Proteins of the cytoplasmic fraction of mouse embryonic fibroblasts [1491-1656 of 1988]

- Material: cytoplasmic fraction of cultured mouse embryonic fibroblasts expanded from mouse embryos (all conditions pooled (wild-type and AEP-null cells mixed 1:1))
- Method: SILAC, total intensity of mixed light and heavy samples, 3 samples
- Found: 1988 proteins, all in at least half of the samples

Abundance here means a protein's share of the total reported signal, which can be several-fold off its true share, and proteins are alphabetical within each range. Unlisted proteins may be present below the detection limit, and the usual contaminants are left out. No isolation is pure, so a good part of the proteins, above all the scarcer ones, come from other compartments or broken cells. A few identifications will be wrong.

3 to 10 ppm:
gene	description	usual location
1700009N14Rik	GTP-binding nuclear protein Ran	
Actg2	Actin, gamma-enteric smooth muscle	cytoplasm and cytoskeleton
Actr10	Actin-related protein 10	cytoplasm and cytoskeleton
Acyp2	Acylphosphatase-2	
Adissp	Adipose-secreted signaling protein	secreted
Ak6	Adenylate kinase isoenzyme 6	cytoplasm and nucleus
Ankrd17	Ankyrin repeat domain-containing protein 17	cytoplasm and nucleus
Ap1b1	AP-1 complex subunit beta-1	cytoplasmic vesicle and clathrin-coated vesicle membrane
Ap1m1	AP-1 complex subunit mu-1	Golgi and cytoplasmic vesicle
Ap3s1	AP-3 complex subunit sigma-1	Golgi and cytoplasmic vesicle membrane
Arhgef1	Rho guanine nucleotide exchange factor 1	cytoplasm and membrane
Arih2	E3 ubiquitin-protein ligase ARIH2	nucleus and cytoplasm
Armt1	Damage-control phosphatase ARMT1	
Bpgm	Bisphosphoglycerate mutase	
Castor1	Cytosolic arginine sensor for mTORC1 subunit 1	cytoplasm and cytosol
Ccdc124	Coiled-coil domain-containing protein 124	cytoplasm and cytoskeleton
Ccdc25	Coiled-coil domain-containing protein 25	cell membrane and endomembrane system
Cd9	CD9 antigen	cell membrane and membrane
Cep170	Centrosomal protein of 170 kDa	cytoplasm and cytoskeleton
Chmp2a	Charged multivesicular body protein 2a	late endosome membrane and cytoplasm
Chmp2b	Charged multivesicular body protein 2b	cytoplasm and cytosol
Ciao2b	Cytosolic iron-sulfur assembly component 2B	nucleus and cytoplasm
Ckap5	Cytoskeleton-associated protein 5	cytoplasm and cytoskeleton
Clip1	CAP-Gly domain-containing linker protein 1	cytoplasm and cytoskeleton
Cog7	Conserved oligomeric Golgi complex subunit 7	Golgi
Commd3	COMM domain-containing protein 3	cytoplasm and nucleus
Cops7b	COP9 signalosome complex subunit 7b	cytoplasm and nucleus
Cpq	Carboxypeptidase Q	endoplasmic reticulum and Golgi
Crip2	Cysteine-rich protein 2	
Csnk1a1	Casein kinase I isoform alpha	cytoplasm and cytoskeleton
Dbn1	Drebrin	cytoplasm and cell projection
Dcaf8	DDB1- and CUL4-associated factor 8	nucleus and cytoplasm
Dctn6	Dynactin subunit 6	cytoplasm and cytoskeleton
Dera	Deoxyribose-phosphate aldolase	cytoplasm and cytoplasmic granule
Dnal1	Dynein axonemal light chain 1	cytoplasm and cytoskeleton
Dock1	Dedicator of cytokinesis protein 1	cytoplasm and membrane
Dock7	Dedicator of cytokinesis protein 7	cell projection and axon
Dtymk	Thymidylate kinase	
Dynlt3	Dynein light chain Tctex-type 3	nucleus and cytoplasm
Eef1akmt4-Ece2	EEF1AKMT4-ECE2 readthrough transcript protein	Golgi and cytoplasmic vesicle
Efl1	Elongation factor-like GTPase 1	
Eif2b2	Translation initiation factor eIF2B subunit beta	cytoplasm and cytosol
Eif4a3	Eukaryotic initiation factor 4A-III	nucleus and cytoplasm
Elp2	Elongator complex protein 2	cytoplasm and nucleus
Elp3	Elongator complex protein 3	cytoplasm and nucleus
Enah	Protein enabled homolog	cytoplasm and cytoskeleton
Eri3	ERI1 exoribonuclease 3	
Fadd	FAS-associated death domain protein	cytoplasm
Fam114a2	Protein FAM114A2	
FAM120A	Constitutive coactivator of PPAR-gamma-like protein 1	cytoplasm and cell membrane
Fis1	Mitochondrial fission 1 protein	mitochondrion and peroxisome
Fkbp2	Peptidyl-prolyl cis-trans isomerase FKBP2	endoplasmic reticulum
Fkbp7	Peptidyl-prolyl cis-trans isomerase FKBP7	endoplasmic reticulum
Fubp1	Far upstream element-binding protein 1	nucleus
Gapdhrt	Glyceraldehyde-3-phosphate dehydrogenase	
Gapvd1	GTPase-activating protein and VPS9 domain-containing protein 1	membrane and endosome
Gba1	Lysosomal acid glucosylceramidase	lysosome
Gne	Bifunctional UDP-N-acetylglucosamine 2-epimerase/N-acetylmannosamine kinase	cytoplasm and cytosol
Gpn1	GPN-loop GTPase 1	cytoplasm and nucleus
Grcc10	Protein C10	cytoplasm
Gtf2f1	General transcription factor IIF subunit 1	nucleus
Hikeshi	Protein Hikeshi	cytoplasm and cytosol
Hnrnpc	Heterogeneous nuclear ribonucleoproteins C1/C2	nucleus
Hnrnpl	Heterogeneous nuclear ribonucleoprotein L	nucleus and nucleoplasm
Hnrnpr	Heterogeneous nuclear ribonucleoprotein Q	
Hspa14	Heat shock 70 kDa protein 14	cytoplasm and cytosol
Hspb6	Heat shock protein beta-6	cytoplasm and nucleus
Hspbap1	HSPB1-associated protein 1	cytoplasm
Ifi47	GTP-binding protein	
Il1rn	Interleukin-1 receptor antagonist protein	secreted and cytoplasm
Ipo11	Importin-11	cytoplasm and nucleus
Irf3	Interferon regulatory factor 3	cytoplasm and nucleus
Lancl1	Glutathione S-transferase LANCL1	cytoplasm and cell membrane
Lcmt1	Leucine carboxyl methyltransferase 1	
Lims1	LIM and senescent cell antigen-like-containing domain protein 1	cell junction and focal adhesion
Lsm12	Protein LSM12	cytoplasm
Manf	Mesencephalic astrocyte-derived neurotrophic factor	secreted and endoplasmic reticulum
Map1lc3b	Microtubule-associated protein 1 light chain 3 beta	cytoplasmic vesicle and autophagosome membrane
Map2k3	Dual specificity mitogen-activated protein kinase kinase 3	
Mcm4	DNA replication licensing factor MCM4	nucleus and chromosome
Mettl1	tRNA (guanine-N(7)-)-methyltransferase	nucleus
Mtr	Methionine synthase	cytoplasm
Myo1e	Unconventional myosin-Ie	cytoplasm and cell junction
Myo9b	Unconventional myosin-IXb	cytoplasm and cell cortex
Naa11	N-alpha-acetyltransferase 11	cytoplasm and nucleus
Nbea/Lrba	Neurobeachin	membrane and endomembrane system
Ncdn	Neurochondrin	cytoplasm and cytosol
Ndrg3	Protein NDRG3	
Nek7	Serine/threonine-protein kinase Nek7	nucleus and cytoplasm
Osbpl2	Oxysterol-binding protein-related protein 2	cytoplasm and cytosol
Otud6b	Deubiquitinase OTUD6B	
Paip1	Polyadenylate-binding protein-interacting protein 1	cytoplasm
Pex5	Peroxisomal targeting signal 1 receptor	cytoplasm and cytosol
Pfdn4	Prefoldin subunit 4	
Pgghg	Protein-glucosylgalactosylhydroxylysine glucosidase	
Phldb1	Pleckstrin homology-like domain family B member 1	
Phykpl	5-phosphohydroxy-L-lysine phospho-lyase	mitochondrion
Pin4	Peptidyl-prolyl cis-trans isomerase NIMA-interacting 4	nucleus and nucleolus
Pir	Pirin	nucleus and cytoplasm
Plekho2	Pleckstrin homology domain-containing family O member 2	
Ppil3	Peptidyl-prolyl cis-trans isomerase-like 3	
Ppm1g	Protein phosphatase 1G	nucleus and membrane
Prkag1	5'-AMP-activated protein kinase subunit gamma-1	
Prrc2c	Protein PRRC2C	cytoplasm and stress granule
Pten	Phosphatidylinositol 3,4,5-trisphosphate 3-phosphatase and dual-specificity protein phosphatase PTEN	cytoplasm and nucleus
Ptk2	Focal adhesion kinase 1	cell junction and focal adhesion
Pxk	PX domain-containing protein kinase-like protein	cytoplasm and cell membrane
Pycr3	Pyrroline-5-carboxylate reductase 3	cytoplasm
R3hcc1	R3H and coiled-coil domain-containing protein 1	
Rab10	Ras-related protein Rab-10	cytoplasmic vesicle membrane and Golgi
Rab5b	Ras-related protein Rab-5B	cell membrane and early endosome membrane
Rala	Ras-related protein Ral-A	cell membrane and cleavage furrow
Ranbp2	E3 SUMO-protein ligase RanBP2	nucleus and nuclear pore complex
Rcc2	Protein RCC2	nucleus and nucleolus
Rex1bd	Required for excision 1-B domain-containing protein	
Rfk	Riboflavin kinase	cytoplasm
Rpa1	Replication protein A 70 kDa DNA-binding subunit	nucleus and pml body
Rpia	Ribose-5-phosphate isomerase	
Rras2	Ras-related protein R-Ras2	cell membrane and Golgi
RtcA	RNA 3'-terminal phosphate cyclase	nucleus and nucleoplasm
Rwdd4	RWD domain-containing protein 4	
Sarnp	SAP domain-containing ribonucleoprotein	nucleus
Sdcbp	Syntenin-1	cell junction and focal adhesion
Sephs1	Selenide, water dikinase 1	cell membrane and nucleus
Serpinb2	Plasminogen activator inhibitor 2, macrophage	cytoplasm and secreted
Sfr1	Swi5-dependent recombination DNA repair protein 1 homolog	nucleus
Sik3	Serine/threonine-protein kinase SIK3	cytoplasm
Skic3	Superkiller complex protein 3	cytoplasm and nucleus
Smap1	Stromal membrane-associated protein 1	cell membrane
Snrpa1	U2 small nuclear ribonucleoprotein A'	nucleus
Snx17	Sorting nexin-17	cytoplasm and early endosome
Srsf1	Serine/arginine-rich splicing factor 1	cytoplasm and nucleus
Srsf3	Serine/arginine-rich splicing factor 3	nucleus and cytoplasm
Srsf6	Serine/arginine-rich splicing factor 6	nucleus
Ssu72	RNA polymerase II subunit A C-terminal domain phosphatase SSU72	nucleus and cytoplasm
Stam	Signal transducing adapter molecule 1	cytoplasm and early endosome membrane
Stt3a	Dolichyl-diphosphooligosaccharide--protein glycosyltransferase subunit STT3A	endoplasmic reticulum
Tbc1d1	TBC1 domain family member 1	nucleus
Tbc1d8b	TBC1 domain family member 8B	cytoplasm and cytosol
Tbce	Tubulin-specific chaperone E	cytoplasm and cytoskeleton
Tbcel	Tubulin-specific chaperone cofactor E-like protein	cytoplasm and cytoskeleton
Tnfaip8	Tumor necrosis factor alpha-induced protein 8	cytoplasm
Tns1	Tensin-1	cell surface and cell junction
Tor1aip2	Torsin-1A-interacting protein 2, isoform IFRG15	
Tp53rkb	EKC/KEOPS complex subunit Tp53rkb	nucleus
Tpmt	Thiopurine S-methyltransferase	cytoplasm
Tprkb	EKC/KEOPS complex subunit Tprkb	cytoplasm and cytosol
Trappc11	Trafficking protein particle complex subunit 11	Golgi
Trappc4	Trafficking protein particle complex subunit 4	postsynaptic cell membrane and Golgi
Tsc22d1	TSC22 domain family protein 1	cytoplasm and nucleus
Tsg101	Tumor susceptibility gene 101 protein	cytoplasm and early endosome membrane
Ttc39b	Tetratricopeptide repeat protein 39B	
Ttc9c	Tetratricopeptide repeat protein 9C	
Txndc12	Thioredoxin domain-containing protein 12	endoplasmic reticulum
Txnrd3	Thioredoxin reductase 3	cytoplasm and nucleus
U2af2	Splicing factor U2AF 65 kDa subunit	nucleus
Ube2c	Ubiquitin-conjugating enzyme E2 C	
Ube2e3/Ube2e2	Ubiquitin-conjugating enzyme E2 E3	nucleus and cytoplasm
Ube2q1	Ubiquitin-conjugating enzyme E2 Q1	nucleus and cell projection
Uevld	Ubiquitin-conjugating enzyme E2 variant 3	
Unc45a	Protein unc-45 homolog A	cytoplasm and perinuclear region
Uros	Uroporphyrinogen-III synthase	cytoplasm and cytosol
Vps26a	Vacuolar protein sorting-associated protein 26A	cytoplasm and endosome membrane
Wbp2	WW domain-binding protein 2	cytoplasm and nucleus
Wipi1	WD repeat domain phosphoinositide-interacting protein 1	Golgi and endosome
Wwc2	Protein WWC2	cytoplasm and cytosol